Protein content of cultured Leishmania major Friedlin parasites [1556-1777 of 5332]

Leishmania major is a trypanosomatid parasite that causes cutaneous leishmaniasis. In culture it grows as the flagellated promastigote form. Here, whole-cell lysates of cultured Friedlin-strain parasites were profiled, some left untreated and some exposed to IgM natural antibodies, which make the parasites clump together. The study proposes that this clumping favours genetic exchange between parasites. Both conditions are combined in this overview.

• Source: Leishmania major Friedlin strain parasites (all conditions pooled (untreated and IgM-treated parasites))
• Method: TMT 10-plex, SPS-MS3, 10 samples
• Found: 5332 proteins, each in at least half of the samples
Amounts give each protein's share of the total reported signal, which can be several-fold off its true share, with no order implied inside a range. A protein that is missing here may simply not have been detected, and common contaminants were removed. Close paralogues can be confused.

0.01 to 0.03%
• FEN1 (Flap endonuclease 1) [Q4FYU7]
• LmjF.01.0300 (4F5 protein family, putative) [LmjF.01.0300:mRNA-p1]
• LmjF.01.0540 (hypothetical protein, conserved) [LmjF.01.0540:mRNA-p1]
• LmjF.02.0250 (hypothetical protein, conserved) [LmjF.02.0250:mRNA-p1]
• LmjF.03.0080 (glycerol-3-phosphate acyl transferase) [LmjF.03.0080:mRNA-p1]
• LmjF.03.0930 (Amidohydrolase family, putative) [LmjF.03.0930:mRNA-p1]
• LmjF.04.0240 (GRAM domain containing protein, putative) [LmjF.04.0240:mRNA-p1]
• LmjF.04.0690 (axonemal dynein light chain, putative) [LmjF.04.0690:mRNA-p1]
• LmjF.05.0090 (Nudix hydrolase 2, putative) [LmjF.05.0090:mRNA-p1]
• LmjF.05.0820 (hypothetical protein, conserved) [LmjF.05.0820:mRNA-p1]
• LmjF.05.1210 (protein phosphatase type 1 regulator-like protein) [LmjF.05.1210:mRNA-p1]
• LmjF.06.0350 (NAD(P)-dependent steroid dehydrogenase protein, putative) [LmjF.06.0350:mRNA-p1]
• LmjF.06.0440 (hypothetical protein, conserved) [LmjF.06.0440:mRNA-p1]
• LmjF.06.0650 (lanosterol synthase, putative) [LmjF.06.0650:mRNA-p1]
• LmjF.06.0660 (hypothetical protein, conserved) [LmjF.06.0660:mRNA-p1]
• LmjF.06.0990 (hypothetical protein, conserved) [LmjF.06.0990:mRNA-p1]
• LmjF.06.1100 (peripherally associated ATOM36) [LmjF.06.1100:mRNA-p1]
• LmjF.06.1190 (thioredoxin, putative) [LmjF.06.1190:mRNA-p1]
• LmjF.07.0290 (Uncharacterised protein family (UPF0172), putative) [LmjF.07.0290:mRNA-p1]
• LmjF.07.0880 (STE/STE11 serine/threonine-protein kinase, putative) [LmjF.07.0880:mRNA-p1]
• LmjF.07.1120 (proteasome regulatory non-ATP-ase subunit, putative) [LmjF.07.1120:mRNA-p1]
• LmjF.08.0510 (ribose-phosphate pyrophosphokinase, putative) [LmjF.08.0510:mRNA-p1]
• LmjF.09.0010 (hypothetical protein, conserved) [LmjF.09.0010:mRNA-p1]
• LmjF.09.1220 (AAA family ATPase, putative) [LmjF.09.1220:mRNA-p1]
• LmjF.10.0400 (folate/biopterin transporter, putative) [LmjF.10.0400:mRNA-p1]
• LmjF.10.0500 (hypothetical protein, conserved) [LmjF.10.0500:mRNA-p1]
• LmjF.10.1060 (hypothetical protein, conserved) [LmjF.10.1060:mRNA-p1]
• LmjF.10.1290 (Protein of unknown function (DUF1861), putative) [LmjF.10.1290:mRNA-p1]
• LmjF.11.0080 (hypothetical protein, conserved) [LmjF.11.0080:mRNA-p1]
• LmjF.11.0690 (Ankyrin repeats (3 copies)/Ankyrin repeats (many copies), putative) [LmjF.11.0690:mRNA-p1]
• LmjF.11.0700 (anion-transporting ATPase-like protein) [LmjF.11.0700:mRNA-p1]
• LmjF.11.1330 (Flagellar-associated PapD-like, putative) [LmjF.11.1330:mRNA-p1]
• LmjF.12.0390 (hypothetical protein, conserved) [LmjF.12.0390:mRNA-p1]
• LmjF.13.0730 (ubiquitin-like protein) [LmjF.13.0730:mRNA-p1]
• LmjF.14.0080 (hypothetical protein, conserved) [LmjF.14.0080:mRNA-p1]
• LmjF.14.0280 (Nucleus and spindle associated protein 3, putative) [LmjF.14.0280:mRNA-p1]
• LmjF.14.0350 (threonine synthase, putative) [LmjF.14.0350:mRNA-p1]
• LmjF.14.0400 (hypothetical protein, conserved) [LmjF.14.0400:mRNA-p1]
• LmjF.14.0890 (hypothetical protein, conserved) [LmjF.14.0890:mRNA-p1]
• LmjF.14.1100 (kinesin K39, putative) [LmjF.14.1100:mRNA-p1]
• LmjF.16.0020 (adenylate kinase, putative) [LmjF.16.0020:mRNA-p1]
• LmjF.16.0580 (dihydroorotase, putative) [LmjF.16.0580:mRNA-p1]
• LmjF.16.0940 (dynein light chain, putative) [LmjF.16.0940:mRNA-p1]
• LmjF.16.1010 (Protein of unknown function (DUF3184), putative) [LmjF.16.1010:mRNA-p1]
• LmjF.17.0130 (hypothetical protein, unknown function) [LmjF.17.0130:mRNA-p1]
• LmjF.17.0260 (hypothetical protein, conserved) [LmjF.17.0260:mRNA-p1]
• LmjF.17.0270 (NADH-ubiquinone oxidoreductase, mitochondrial, putative) [LmjF.17.0270:mRNA-p1]
• LmjF.17.0550 (RNA-binding protein, putative) [LmjF.17.0550:mRNA-p1]
• LmjF.17.0840 (hypothetical protein, conserved) [LmjF.17.0840:mRNA-p1]
• LmjF.17.1400 (otubain cysteine peptidase, Clan CA, family C65, putative) [LmjF.17.1400:mRNA-p1]
• LmjF.17.1410 (zinc-finger protein ZPR1, putative) [LmjF.17.1410:mRNA-p1]
• LmjF.18.0580 (peroxisomal enoyl-coa hydratase, putative) [LmjF.18.0580:mRNA-p1]
• LmjF.18.1460 (hypothetical protein, conserved) [LmjF.18.1460:mRNA-p1]
• LmjF.18.1625 (hypothetical protein, conserved) [LmjF.18.1625:mRNA-p1]
• LmjF.18.1640 (hypothetical protein, conserved) [LmjF.18.1640:mRNA-p1]
• LmjF.19.0090 (hypothetical protein, conserved) [LmjF.19.0090:mRNA-p1]
• LmjF.19.0560 (hypothetical protein, conserved) [LmjF.19.0560:mRNA-p1]
• LmjF.19.1410 (Cid1 family poly A polymerase, putative) [LmjF.19.1410:mRNA-p1]
• LmjF.21.0030 (hypothetical protein, conserved) [LmjF.21.0030.2:mRNA-p1]
• LmjF.21.0170 (hypothetical protein, conserved) [LmjF.21.0170:mRNA-p1]
• LmjF.21.0380 (Protein of unknown function (DUF667), putative) [LmjF.21.0380:mRNA-p1]
• LmjF.21.0530 (hypothetical protein, conserved) [LmjF.21.0530:mRNA-p1]
• LmjF.21.0670 (metallo-beta-lactamase family-like protein) [LmjF.21.0670:mRNA-p1]
• LmjF.21.0910 (Aminoacyl-tRNA editing domain containing protein, putative) [LmjF.21.0910:mRNA-p1]
• LmjF.21.1020 (dynein arm light chain, putative) [LmjF.21.1020:mRNA-p1]
• LmjF.21.1180 (Ribosomal protein L1p/L10e family, putative) [LmjF.21.1180:mRNA-p1]
• LmjF.21.1558 (Present in the outer mitochondrial membrane proteome 19) [LmjF.21.1558.1:mRNA-p1]
• LmjF.21.1670 (hypothetical protein, conserved) [LmjF.21.1670:mRNA-p1]
• LmjF.22.0260 (translocon-associated protein (TRAP), alpha subunit, putative) [LmjF.22.0260:mRNA-p1]
• LmjF.22.0450 (Acetyltransferase (GNAT) family, putative) [LmjF.22.0450:mRNA-p1]
• LmjF.22.0670 (prefoldin 5-like protein) [LmjF.22.0670:mRNA-p1]
• LmjF.23.0270 (pteridine reductase 1) [LmjF.23.0270:mRNA-p1]
• LmjF.23.0840 (hypothetical protein, unknown function) [LmjF.23.0840:mRNA-p1]
• LmjF.23.1350 (Elongator-like Protein 3b, putative) [LmjF.23.1350:mRNA-p1]
• LmjF.23.1450 (Tumour suppressor, Mitostatin, putative) [LmjF.23.1450:mRNA-p1]
• LmjF.24.0020 (clathrin coat assembly protein, putative) [LmjF.24.0020:mRNA-p1]
• LmjF.24.0370 (aspartate aminotransferase, putative) [LmjF.24.0370:mRNA-p1]
• LmjF.24.0400 (TPR repeat, putative) [LmjF.24.0400:mRNA-p1]
• LmjF.24.1030 (dynein light chain, putative) [LmjF.24.1030:mRNA-p1]
• LmjF.24.1310 (hypothetical protein, conserved) [LmjF.24.1310:mRNA-p1]
• LmjF.24.2020 (tubulin folding cofactor D, putative) [LmjF.24.2020:mRNA-p1]
• LmjF.24.2160 (Glycerophosphoryl diester phosphodiesterase family, putative) [LmjF.24.2160:mRNA-p1]
• LmjF.25.0410 (translation initiation factor SUI1, putative) [LmjF.25.0410:mRNA-p1]
• LmjF.25.1270 (hypothetical protein, conserved) [LmjF.25.1270:mRNA-p1]
• LmjF.25.1640 (hypothetical protein, conserved) [LmjF.25.1640:mRNA-p1]
• LmjF.25.1680 (hypothetical protein, unknown function) [LmjF.25.1680:mRNA-p1]
• LmjF.25.1820 (hypothetical protein, conserved) [LmjF.25.1820:mRNA-p1]
• LmjF.26.0320 (C-1-tetrahydrofolate synthase, cytoplasmic, putative) [LmjF.26.0320:mRNA-p1]
• LmjF.26.0730 (hypothetical protein, conserved) [LmjF.26.0730:mRNA-p1]
• LmjF.26.1050 (2Fe-2S iron-sulfur cluster binding domain containing protein, putative) [LmjF.26.1050:mRNA-p1]
• LmjF.26.1300 (Nucleolar protein 105, putative) [LmjF.26.1300:mRNA-p1]
• LmjF.26.2320 (hypothetical protein, conserved) [LmjF.26.2320:mRNA-p1]
• LmjF.27.0090 (cytochrome p450-like protein) [LmjF.27.0090:mRNA-p1]
• LmjF.27.0560 (cdc2-related kinase 6, putative) [LmjF.27.0560:mRNA-p1]
• LmjF.27.0610 (hypothetical protein, conserved) [LmjF.27.0610:mRNA-p1]
• LmjF.27.1050 (vesicular transport protein (CDC48 homologue), putative) [LmjF.27.1050:mRNA-p1]
• LmjF.27.1100 (hypothetical protein, conserved) [LmjF.27.1100:mRNA-p1]
• LmjF.27.1450 (CBF/Mak21 family, putative) [LmjF.27.1450:mRNA-p1]
• LmjF.27.2120 (MSP (Major sperm protein) domain containing protein, putative) [LmjF.27.2120:mRNA-p1]
• LmjF.27.2360 (hypothetical protein, conserved) [LmjF.27.2360:mRNA-p1]
• LmjF.28.0400 (katanin, putative) [LmjF.28.0400:mRNA-p1]
• LmjF.28.0500 (TPR repeat, putative) [LmjF.28.0500:mRNA-p1]
• LmjF.28.0690 (serine/threonine protein phosphatase catalytic subunit, putative) [LmjF.28.0690:mRNA-p1]
• LmjF.28.0950 (Tctex-1 family, putative) [LmjF.28.0950:mRNA-p1]
• LmjF.28.1250 (hypothetical protein, conserved) [LmjF.28.1250:mRNA-p1]
• LmjF.28.1310 (ATP-dependent RNA helicase, putative) [LmjF.28.1310:mRNA-p1]
• LmjF.28.1550 (hypothetical protein, conserved) [LmjF.28.1550:mRNA-p1]
• LmjF.28.1910 (p21-C-terminal region-binding protein, putative) [LmjF.28.1910:mRNA-p1]
• LmjF.28.2520 (R3H domain containing protein, putative) [LmjF.28.2520:mRNA-p1]
• LmjF.28.2570 (splicing factor 3B subunit 1, putative) [LmjF.28.2570:mRNA-p1]
• LmjF.28.2660 (SelR domain containing protein, putative) [LmjF.28.2660:mRNA-p1]
• LmjF.28.2670 (Serine/threonine-protein phosphatase 2A, putative) [LmjF.28.2670:mRNA-p1]
• LmjF.29.0100 (hypothetical protein, conserved) [LmjF.29.0100:mRNA-p1]
• LmjF.29.0250 (thymine-7-hydroxylase, putative) [LmjF.29.0250:mRNA-p1]
• LmjF.29.0610 (hypothetical protein, conserved) [LmjF.29.0610:mRNA-p1]
• LmjF.29.0680 (Triple RNA binding domain protein 3) [LmjF.29.0680:mRNA-p1]
• LmjF.29.1400 (LYAR-type C2HC zinc finger, putative) [LmjF.29.1400:mRNA-p1]
• LmjF.29.2390 (kinesin, putative) [LmjF.29.2390:mRNA-p1]
• LmjF.29.2540 (NOL1/NOP2/sun family, putative) [LmjF.29.2540:mRNA-p1]
• LmjF.29.2830 (RNA recognition motif. (a.k.a. RRM, RBD, or RNP domain), putative) [LmjF.29.2830:mRNA-p1]
• LmjF.30.0020 (cyclophilin 9, putative) [LmjF.30.0020:mRNA-p1]
• LmjF.30.0100 (hypothetical protein, conserved) [LmjF.30.0100.2:mRNA-p1]
• LmjF.30.0210 (ribosomal RNA adenine dimethylase family protein, putative) [LmjF.30.0210:mRNA-p1]
• LmjF.30.1230 (Zinc finger, C3HC4 type (RING finger), putative) [LmjF.30.1230:mRNA-p1]
• LmjF.30.1580 (hypothetical protein, conserved) [LmjF.30.1580:mRNA-p1]
• LmjF.30.2250 (zinc-finger protein, conserved) [LmjF.30.2250:mRNA-p1]
• LmjF.30.2570 (hypothetical protein, conserved) [LmjF.30.2570:mRNA-p1]
• LmjF.30.3170 (Tumour suppressor, Mitostatin, putative) [LmjF.30.3170:mRNA-p1]
• LmjF.30.3580 (serine/arginine-rich protein specific kinase SRPK, putative) [LmjF.30.3580:mRNA-p1]
• LmjF.30.3710 (CPSF-domain protein, putative) [LmjF.30.3710:mRNA-p1]
• LmjF.31.0050 (cyclophilin 5, putative) [LmjF.31.0050:mRNA-p1]
• LmjF.31.0200 (WD repeat protein) [LmjF.31.0200.1:mRNA-p1]
• LmjF.31.0680 (C2 domain containing protein, putative) [LmjF.31.0680:mRNA-p1]
• LmjF.31.1140 (monoglyceride lipase, putative) [LmjF.31.1140:mRNA-p1]
• LmjF.31.1270 (p-glycoprotein e) [LmjF.31.1270:mRNA-p1]
• LmjF.31.1520 (hypothetical protein, conserved) [LmjF.31.1520:mRNA-p1]
• LmjF.31.2360 (hypothetical protein, conserved) [LmjF.31.2360:mRNA-p1]
• LmjF.31.2640 (2-oxoglutarate dehydrogenase, e3 component, lipoamidedehydrogenase-like protein) [LmjF.31.2640.1:mRNA-p1]
• LmjF.31.2880 (aldehyde reductase, putative) [LmjF.31.2880:mRNA-p1]
• LmjF.32.0050 (protein transport protein SEC13) [LmjF.32.0050:mRNA-p1]
• LmjF.32.0420 (kinesin motor domain containing protein, putative) [LmjF.32.0420:mRNA-p1]
• LmjF.32.0570 (ATP- dependent RNA helicase, putative) [LmjF.32.0570:mRNA-p1]
• LmjF.32.0580 (hypothetical protein, conserved) [LmjF.32.0580:mRNA-p1]
• LmjF.32.0700 (ubiquitin-conjugating enzyme E2, putative) [LmjF.32.0700:mRNA-p1]
• LmjF.32.1150 (hypothetical protein, conserved) [LmjF.32.1150:mRNA-p1]
• LmjF.32.2630 (superoxide dismutase, putative) [LmjF.32.2630:mRNA-p1]
• LmjF.32.3170 (NADH dehydrogenase subunit NI8M, putative) [LmjF.32.3170:mRNA-p1]
• LmjF.32.3300 (chaperone protein DnaJ, putative) [LmjF.32.3300:mRNA-p1]
• LmjF.32.3760 (enolase, putative) [LmjF.32.3760:mRNA-p1]
• LmjF.32.3770 (kinetoplast-associated protein p18-2, putative) [LmjF.32.3770:mRNA-p1]
• LmjF.33.0240 (thiol-dependent reductase 1) [LmjF.33.0240:mRNA-p1]
• LmjF.33.0570 (hypothetical protein, conserved) [LmjF.33.0570:mRNA-p1]
• LmjF.33.0590 (Coiled-coil domain-containing protein 40 homolog) [LmjF.33.0590:mRNA-p1]
• LmjF.33.0620 (intraflagellar transport protein 57/55, putative) [LmjF.33.0620:mRNA-p1]
• LmjF.33.0960 (nicotinate phosphoribosyltransferase, putative) [LmjF.33.0960:mRNA-p1]
• LmjF.33.0990 (rhodanese-like domain containing protein, putative) [LmjF.33.0990:mRNA-p1]
• LmjF.33.1030 (Protein prenyltransferase alpha subunit repeat, putative) [LmjF.33.1030:mRNA-p1]
• LmjF.33.1200 (ATPase family associated with various cellular activities (AAA), putative) [LmjF.33.1200:mRNA-p1]
• LmjF.33.1540 (elongation factor 1-gamma, putative) [LmjF.33.1540.2:mRNA-p1]
• LmjF.33.1840 (small GTP-binding protein Rab18, putative) [LmjF.33.1840:mRNA-p1]
• LmjF.33.1930 (phosphoribosylpyrophosphate synthetase, putative) [LmjF.33.1930:mRNA-p1]
• LmjF.33.2040 (Nucleoporin NUP89) [LmjF.33.2040:mRNA-p1]
• LmjF.33.2220 (Solute carrier (proton/amino acid symporter), TRAMD3 or PAT1, putative) [LmjF.33.2220:mRNA-p1]
• LmjF.33.2470 (Present in the outer mitochondrial membrane proteome 11) [LmjF.33.2470:mRNA-p1]
• LmjF.33.2720 (3-oxoacyl-acyl carrier protein synthase ii, putative) [LmjF.33.2720:mRNA-p1]
• LmjF.33.3190 (small nuclear ribonucleoprotein SmD2) [LmjF.33.3190:mRNA-p1]
• LmjF.34.0670 (ATP-binding cassette protein subfamily C, member 8, putative) [LmjF.34.0670:mRNA-p1]
• LmjF.34.1230 (hypothetical protein, conserved) [LmjF.34.1230:mRNA-p1]
• LmjF.34.1490 (hypothetical protein, conserved) [LmjF.34.1490:mRNA-p1]
• LmjF.34.2020 (Regulator of chromosome condensation (RCC1) repeat, putative) [LmjF.34.2020:mRNA-p1]
• LmjF.34.2030 (hypothetical protein, conserved) [LmjF.34.2030:mRNA-p1]
• LmjF.34.2130 (hypothetical protein, conserved) [LmjF.34.2130:mRNA-p1]
• LmjF.34.2430 (DNAj-like protein) [LmjF.34.2430:mRNA-p1]
• LmjF.34.2570 (Flagellum attachment zone protein 8) [LmjF.34.2570:mRNA-p1]
• LmjF.34.3080 (exosome subunit rrp6p homologue, putative) [LmjF.34.3080:mRNA-p1]
• LmjF.34.3560 (Ankyrin repeats (3 copies)/Ankyrin repeats (many copies), putative) [LmjF.34.3560:mRNA-p1]
• LmjF.34.3710 (hypothetical protein, conserved) [LmjF.34.3710:mRNA-p1]
• LmjF.34.4560 (Double RNA binding domain protein 7) [LmjF.34.4560:mRNA-p1]
• LmjF.35.0110 (coatomer subunit zeta, putative) [LmjF.35.0110:mRNA-p1]
• LmjF.35.0290 (hypothetical protein, conserved) [LmjF.35.0290:mRNA-p1]
• LmjF.35.0330 (3-keto-dihydrosphingosine reductase) [LmjF.35.0330:mRNA-p1]
• LmjF.35.0430 (hypothetical protein, conserved) [LmjF.35.0430:mRNA-p1]
• LmjF.35.1570 (methyltransferase domain containing protein, putative) [LmjF.35.1570:mRNA-p1]
• LmjF.35.1600 (Nucleoporin NUP82) [LmjF.35.1600:mRNA-p1]
• LmjF.35.1810 (nexin-dynein regulatory complex 4) [LmjF.35.1810:mRNA-p1]
• LmjF.35.1850 (COP-coated vesicle membrane protein gp25L precursor, putative) [LmjF.35.1850:mRNA-p1]
• LmjF.35.2110 (hypothetical protein, conserved) [LmjF.35.2110:mRNA-p1]
• LmjF.35.2280 (hypothetical protein, conserved) [LmjF.35.2280:mRNA-p1]
• LmjF.35.2850 (RNA polymerase-associated protein LEO1, putative) [LmjF.35.2850:mRNA-p1]
• LmjF.35.2900 (hypothetical protein, conserved) [LmjF.35.2900:mRNA-p1]
• LmjF.35.3360 (Putative death-receptor fusion protein (DUF2428), putative) [LmjF.35.3360:mRNA-p1]
• LmjF.35.3540 (pre-rRNA-processing protein PNO1, putative) [LmjF.35.3540:mRNA-p1]
• LmjF.35.3890 (calmodulin-like protein) [LmjF.35.3890:mRNA-p1]
• LmjF.35.3900 (hypothetical protein, conserved) [LmjF.35.3900:mRNA-p1]
• LmjF.35.4340 (hypothetical protein, conserved) [LmjF.35.4340:mRNA-p1]
• LmjF.35.4800 (AMP deaminase, putative) [LmjF.35.4800:mRNA-p1]
• LmjF.35.4940 (hypothetical protein, conserved) [LmjF.35.4940:mRNA-p1]
• LmjF.35.5100 (60S ribosomal protein L37) [LmjF.35.5100:mRNA-p1]
• LmjF.35.5190 (NIMA-related kinase, putative) [LmjF.35.5190:mRNA-p1]
• LmjF.35.5390 (HECT-domain (ubiquitin-transferase), putative) [LmjF.35.5390:mRNA-p1]
• LmjF.36.0260 (xylulokinase, putative) [LmjF.36.0260:mRNA-p1]
• LmjF.36.0570 (Elongation factor G1, mitochondrial, putative) [LmjF.36.0570:mRNA-p1]
• LmjF.36.1100 (ribosomal protein L24, putative) [LmjF.36.1100:mRNA-p1]
• LmjF.36.1560 (Leucine Rich Repeat, putative) [LmjF.36.1560:mRNA-p1]
• LmjF.36.1640 (universal minicircle sequence binding protein, putative) [LmjF.36.1640:mRNA-p1]
• LmjF.36.1850 (DEAD box RNA helicase, putative) [LmjF.36.1850:mRNA-p1]
• LmjF.36.1920 (hypothetical protein, conserved) [LmjF.36.1920:mRNA-p1]
• LmjF.36.2150 (transmembrane emp24 domain-containing protein) [LmjF.36.2150:mRNA-p1]
• LmjF.36.2270 (hypothetical protein, unknown function) [LmjF.36.2270:mRNA-p1]
• LmjF.36.2680 (hypothetical protein, conserved) [LmjF.36.2680:mRNA-p1]
• LmjF.36.2830 (pre-mRNA splicing factor ATP-dependent RNA helicase, putative) [LmjF.36.2830:mRNA-p1]
• LmjF.36.3290 (hypothetical protein, conserved) [LmjF.36.3290:mRNA-p1]
• LmjF.36.3400 (ribosomal protein L29, putative) [LmjF.36.3400:mRNA-p1]
• LmjF.36.4060 (regulator of chromosome condensation 1-like protein) [LmjF.36.4060:mRNA-p1]
• LmjF.36.4260 (hypothetical protein, conserved) [LmjF.36.4260:mRNA-p1]
• LmjF.36.4270 (Nucleoporin NUP152) [LmjF.36.4270:mRNA-p1]
• LmjF.36.4340 (hypothetical protein, unknown function) [LmjF.36.4340:mRNA-p1]
• LmjF.36.4650 (60S acidic ribosomal protein, putative) [LmjF.36.4650:mRNA-p1]
• LmjF.36.5140 (VHS domain containing protein, putative) [LmjF.36.5140:mRNA-p1]
• LmjF.36.6090 (ABC1 family, putative) [LmjF.36.6090:mRNA-p1]
• LmjF.36.6540 (putative dienelactone hydrolase) [LmjF.36.6540:mRNA-p1]
• LmjF.36.6710 (replication factor C subunit 3, putative) [LmjF.36.6710:mRNA-p1]